== Ptch1 – Protein patched homolog 1, Mus musculus [Q61115] ==

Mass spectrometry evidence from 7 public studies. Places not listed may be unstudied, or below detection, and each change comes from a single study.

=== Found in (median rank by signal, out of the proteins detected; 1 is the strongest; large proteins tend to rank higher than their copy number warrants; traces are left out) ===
* tendon | rank 390 of 2300 (1 study)

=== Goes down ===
* membrane fraction of bone marrow cells from INR leukemic mice co-cultured with bone marrow endothelial cells | Compound 27 Elovl1 inhibitor (7 days) vs vehicle | 2x (n=3)

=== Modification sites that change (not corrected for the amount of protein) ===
* S1183 phosphorylation (Q61115): mouse 3T3-L1 adipocytes differentiated in culture | dexamethasone vs untreated, both insulin-stimulated | 1.9x lower (n=4)
* S1183 phosphorylation (Q61115): mouse 3T3-L1 adipocytes differentiated in culture | dexamethasone vs untreated, both unstimulated | 2x lower (n=4)
* S1183 phosphorylation (Q61115): ULK1/ULK2 double knockout mouse embryonic fibroblasts | HBSS starvation (1 h) vs fed DMEM, in ULK1-re-expressing cells | 2.6x higher (n=5)
* S1183 phosphorylation (Q61115): mouse embryonic stem cells grown in SILAC medium | etoposide (0.5 µM, 4 h) vs untreated | 2x lower (n=2)
* T1181 phosphorylation (Q61115): mouse 3T3-L1 adipocytes differentiated in culture | dexamethasone vs untreated, both insulin-stimulated | 1.9x lower (n=4)
* T1181 phosphorylation (Q61115): mouse 3T3-L1 adipocytes differentiated in culture | dexamethasone vs untreated, both unstimulated | 2.1x lower (n=4)
* T1181 and/or S1183 phosphorylation (Q61115): mouse Ba/F3 pro-B cells expressing JAK2 | JAK2 V617F vs wild-type JAK2, both untreated | quantified only in WT untreated (n=4)
* T1181 and/or S1183 phosphorylation (Q61115): mouse Ba/F3 pro-B cells expressing JAK2 | ruxolitinib and EPO vs EPO alone, wild-type JAK2 | quantified only in WT EPO (n=4)
* Y661 phosphotyrosine (Q61115): mouse NMuMG mammary epithelial cells stably expressing the indicated construct | Fgfr2 lacking exon 18 vs full-length Fgfr2 | 3.1x higher (n=3)